Tyrosine--tRNA ligase (PF3D7_1117500), Plasmodium falciparum

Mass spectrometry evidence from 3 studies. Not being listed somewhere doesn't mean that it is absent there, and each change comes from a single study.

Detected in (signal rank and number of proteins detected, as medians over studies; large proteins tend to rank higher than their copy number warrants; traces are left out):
cultured cells; #2100 of 3500 (1 study)
gametocytes; #2900 of 4300 (1 study)
asexual blood stage (Plasmodium falciparum with Homo sapiens); #3500 of 5900 (1 study)